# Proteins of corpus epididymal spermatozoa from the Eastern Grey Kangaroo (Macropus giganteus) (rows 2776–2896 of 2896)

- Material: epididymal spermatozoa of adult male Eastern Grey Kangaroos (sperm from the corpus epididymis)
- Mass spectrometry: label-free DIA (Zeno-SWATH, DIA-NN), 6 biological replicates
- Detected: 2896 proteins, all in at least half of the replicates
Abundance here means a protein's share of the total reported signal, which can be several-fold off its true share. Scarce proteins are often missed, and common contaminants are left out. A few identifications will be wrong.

rank,gene,description,organism,amount (ppm),found in
2776,MRPL22,Large ribosomal subunit protein uL22m,Vombatus ursinus,17,6/6
2777,LZIC,Protein LZIC,Vombatus ursinus,17,5/6
2778,CCDC180,Coiled-coil domain-containing protein 180 isoform X1,Phascolarctos cinereus,17,4/6
2779,LOC114031917,Transcription elongation factor,Vombatus ursinus,17,5/6
2780,PORCN,Protein-serine O-palmitoleoyltransferase porcupine,Vombatus ursinus,16,3/6
2781,USE1,Vesicle transport protein USE1,Vombatus ursinus,16,3/6
2782,STXBP1,Syntaxin-binding protein 1,Vombatus ursinus,16,4/6
2783,EFHD2,EF-hand domain family member D2,Vombatus ursinus,16,4/6
2784,USP47,Ubiquitin carboxyl-terminal hydrolase 47,Vombatus ursinus,16,5/6
2785,SNRPA,U1 small nuclear ribonucleoprotein A,Vombatus ursinus,16,3/6
2786,SORL1,Sortilin-related receptor,Phascolarctos cinereus,16,5/6
2787,BRCC3,Lys-63-specific deubiquitinase,Vombatus ursinus,16,5/6
2788,IMPDH2,Inosine-5'-monophosphate dehydrogenase,Phascolarctos cinereus,16,6/6
2789,DRC1,Dynein regulatory complex protein 1,Vombatus ursinus,16,5/6
2790,DNAJB2,DnaJ heat shock protein family (Hsp40) member B2,Vombatus ursinus,16,3/6
2791,EXOC6B,Exocyst complex component,Vombatus ursinus,16,4/6
2792,RARS2,"Probable arginine--tRNA ligase, mitochondrial",Vombatus ursinus,16,5/6
2793,FN1,Fibronectin,Phascolarctos cinereus,16,3/6
2794,PPP4R4,Serine/threonine-protein phosphatase 4 regulatory subunit 4,Vombatus ursinus,16,3/6
2795,AP3S1,Adaptor related protein complex 3 subunit sigma 1,Vombatus ursinus,16,4/6
2796,PIK3R4,Phosphoinositide 3-kinase regulatory subunit 4,Phascolarctos cinereus,16,5/6
2797,DHX30,ATP-dependent RNA helicase DHX30,Vombatus ursinus,16,5/6
2798,EXOC5,Exocyst complex component 5,Vombatus ursinus,15,5/6
2799,B4GALT1,N-acetyllactosamine synthase,Vombatus ursinus,15,4/6
2800,SNX27,Sorting nexin-27,Phascolarctos cinereus,15,4/6
2801,LPIN3,phosphatidate phosphatase,Vombatus ursinus,15,4/6
2802,GID8,GID complex subunit 8 homolog,Vombatus ursinus,15,5/6
2803,EMB,Ig-like domain-containing protein,Vombatus ursinus,15,4/6
2804,TTR,Transthyretin,Phascolarctos cinereus,15,3/6
2805,COQ5,"2-methoxy-6-polyprenyl-1,4-benzoquinol methylase, mitochondrial",Vombatus ursinus,15,3/6
2806,CAPN6,Calpain-6,Phascolarctos cinereus,15,4/6
2807,MRRF,"Ribosome-recycling factor, mitochondrial",Phascolarctos cinereus,15,4/6
2808,TIMP2,Metalloproteinase inhibitor 2,Vombatus ursinus,14,4/6
2809,RABGGTB,Geranylgeranyl transferase type-2 subunit beta,Phascolarctos cinereus,14,5/6
2810,MIX23,Protein MIX23,Vombatus ursinus,14,3/6
2811,A0A4X2JXI9,Diacylglycerol kinase,Vombatus ursinus,14,4/6
2812,CPSF3,Cleavage and polyadenylation specificity factor subunit 3,Phascolarctos cinereus,14,4/6
2813,PPEF1,Serine/threonine-protein phosphatase,Phascolarctos cinereus,14,3/6
2814,GRAMD1B,GRAM domain containing 1B,Vombatus ursinus,14,5/6
2815,PIK3C3,Phosphatidylinositol 3-kinase catalytic subunit type 3,Vombatus ursinus,14,5/6
2816,LOC110199367,General transcription factor IIH subunit 4,Phascolarctos cinereus,14,4/6
2817,RAB29,Ras-related protein Rab,Phascolarctos cinereus,14,3/6
2818,LOC110196568,Integrator complex subunit 6-like,Phascolarctos cinereus,13,4/6
2819,PLG,Plasminogen,Phascolarctos cinereus,13,3/6
2820,BIN2,Bridging integrator 2,Phascolarctos cinereus,13,3/6
2821,RAB3GAP1,Rab3 GTPase-activating protein catalytic subunit,Vombatus ursinus,13,5/6
2822,DDRGK1,DDRGK domain-containing protein 1,Vombatus ursinus,13,4/6
2823,SRRM1,Serine/arginine repetitive matrix protein 1,Vombatus ursinus,13,4/6
2824,SEPTIN9,Septin 9,Vombatus ursinus,13,4/6
2825,LOC114051888,P-type domain-containing protein,Vombatus ursinus,13,4/6
2826,PDS5B,PDS5 cohesin associated factor B,Vombatus ursinus,13,4/6
2827,CHTOP,Chromatin target of PRMT1 protein isoform X1,Phascolarctos cinereus,13,3/6
2828,LRRC8B,Volume-regulated anion channel subunit LRRC8D,Vombatus ursinus,13,3/6
2829,CPD,Carboxypeptidase D,Vombatus ursinus,13,4/6
2830,MAPK14,Mitogen-activated protein kinase 14,Vombatus ursinus,13,5/6
2831,ATP6V1B1,Vacuolar proton pump subunit B,Vombatus ursinus,13,3/6
2832,SF3B6,Splicing factor 3B subunit 6,Phascolarctos cinereus,13,4/6
2833,TJP1,Zona occludens protein 1,Vombatus ursinus,12,3/6
2834,JMJD8,Jumonji domain containing 8,Vombatus ursinus,12,3/6
2835,CFAP100,Cilia- and flagella-associated protein 100,Phascolarctos cinereus,12,5/6
2836,UPK1B,Tetraspanin,Vombatus ursinus,12,3/6
2837,C2orf69,Chromosome 2 open reading frame 69,Vombatus ursinus,12,3/6
2838,C3,Complement C3,Phascolarctos cinereus,12,3/6
2839,MRPL17,Large ribosomal subunit protein bL17m,Vombatus ursinus,12,4/6
2840,AARS2,Alanine--tRNA ligase,Vombatus ursinus,12,4/6
2841,TMED1,GOLD domain-containing protein,Vombatus ursinus,12,3/6
2842,LOC114030078,Acyl-CoA thioesterase 6,Vombatus ursinus,12,3/6
2843,COG2,Conserved oligomeric Golgi complex subunit 2,Phascolarctos cinereus,11,5/6
2844,HNRNPH3,Heterogeneous nuclear ribonucleoprotein H3 isoform X2,Phascolarctos cinereus,11,3/6
2845,SLC25A41,Solute carrier family 25 member 41,Vombatus ursinus,11,3/6
2846,EIF4G2,Eukaryotic translation initiation factor 4 gamma 2,Vombatus ursinus,11,4/6
2847,GOLGA3,LOW QUALITY PROTEIN: golgin subfamily A member 3,Phascolarctos cinereus,11,3/6
2848,SLC25A17,Peroxisomal membrane protein PMP34,Vombatus ursinus,11,3/6
2849,DRG1,Developmentally-regulated GTP-binding protein 1,Vombatus ursinus,11,6/6
2850,SLC7A8,Large neutral amino acids transporter small subunit 2,Vombatus ursinus,11,3/6
2851,GALE,UDP-glucose 4-epimerase,Vombatus ursinus,11,4/6
2852,LEXM,Lymphocyte expansion molecule isoform X1,Phascolarctos cinereus,11,4/6
2853,DIP2B,Disco interacting B,Vombatus ursinus,11,3/6
2854,LOC114049373,Nidogen-1,Vombatus ursinus,10,3/6
2855,FER,Tyrosine-protein kinase,Phascolarctos cinereus,10,3/6
2856,MGAT1,"Alpha-1,3-mannosyl-glycoprotein 2-beta-N-acetylglucosaminyltransferase",Phascolarctos cinereus,10,5/6
2857,COQ6,"Ubiquinone biosynthesis monooxygenase COQ6, mitochondrial",Phascolarctos cinereus,10,3/6
2858,ZDHHC15,Palmitoyltransferase,Vombatus ursinus,10,3/6
2859,TNS1,Tensin-1,Phascolarctos cinereus,9.9,3/6
2860,SELENOF,Selenoprotein F,Phascolarctos cinereus,9.8,3/6
2861,SORT1,Sortilin,Phascolarctos cinereus,9.8,3/6
2862,ELP3,Elongator complex protein 3,Phascolarctos cinereus,9.7,4/6
2863,OSTF1,Osteoclast-stimulating factor 1,Vombatus ursinus,9.6,3/6
2864,COQ8A,"Atypical kinase COQ8A, mitochondrial",Phascolarctos cinereus,9.6,3/6
2865,CUX1,Homeobox protein cut-like,Phascolarctos cinereus,9.5,4/6
2866,LOC110202029,Uncharacterized protein LOC110202029,Phascolarctos cinereus,9.4,3/6
2867,ANKRD28,Ankyrin repeat domain 28,Vombatus ursinus,9.3,3/6
2868,UBAP2L,Ubiquitin-associated protein 2-like isoform X10,Phascolarctos cinereus,9.2,3/6
2869,SDHD,Succinate dehydrogenase [ubiquinone] cytochrome b small subunit,Vombatus ursinus,9.1,4/6
2870,DGKE,Diacylglycerol kinase,Phascolarctos cinereus,8.7,3/6
2871,CNOT6L,poly(A)-specific ribonuclease,Vombatus ursinus,8.7,3/6
2872,CCDC51,Coiled-coil domain containing 51,Vombatus ursinus,8.4,3/6
2873,SHPRH,E3 ubiquitin-protein ligase SHPRH,Vombatus ursinus,8.2,3/6
2874,CHAD,Chondroadherin,Phascolarctos cinereus,8.1,3/6
2875,VSTM2L,V-set and transmembrane domain-containing protein 2-like protein,Vombatus ursinus,8,4/6
2876,GALNS,N-acetylgalactosamine-6-sulfatase,Phascolarctos cinereus,8,3/6
2877,MRPL24,Large ribosomal subunit protein uL24m,Vombatus ursinus,8,3/6
2878,CLIC2,Chloride intracellular channel protein,Vombatus ursinus,7.8,3/6
2879,RALGAPA1,Ral GTPase-activating protein subunit alpha-1 isoform X8,Phascolarctos cinereus,7.8,4/6
2880,CNNM3,Metal transporter,Phascolarctos cinereus,7.7,4/6
2881,LOC110219482,Probable hydrolase PNKD,Phascolarctos cinereus,7.6,4/6
2882,LOC110204790,Ceruloplasmin,Phascolarctos cinereus,7.6,3/6
2883,LOC114053621,Alpha-tubulin N-acetyltransferase 1,Vombatus ursinus,7.4,4/6
2884,SMYD5,SMYD family member 5,Vombatus ursinus,7.3,3/6
2885,LTN1,E3 ubiquitin-protein ligase listerin,Phascolarctos cinereus,7.3,3/6
2886,HRG,Histidine-rich glycoprotein,Vombatus ursinus,6.8,3/6
2887,TOMM34,Mitochondrial import receptor subunit TOM34,Vombatus ursinus,6.7,3/6
2888,KIAA1257,Uncharacterized protein KIAA1257 homolog isoform X1,Phascolarctos cinereus,6.5,3/6
2889,TMEM67,Transmembrane protein 67,Vombatus ursinus,6.4,3/6
2890,TATDN1,Deoxyribonuclease TATDN1,Phascolarctos cinereus,6.4,5/6
2891,RAB3D,Ras-related protein Rab-3,Vombatus ursinus,6.3,3/6
2892,SNRNP40,U5 small nuclear ribonucleoprotein 40 kDa protein,Vombatus ursinus,6.1,3/6
2893,GFOD2,Glucose-fructose oxidoreductase domain-containing protein 2,Vombatus ursinus,6,3/6
2894,GCLC,Glutamate--cysteine ligase,Vombatus ursinus,5.3,3/6
2895,UBFD1,Ubiquitin family domain containing 1,Vombatus ursinus,4,3/6
2896,CTNNBL1,Beta-catenin-like protein 1,Vombatus ursinus,4,4/6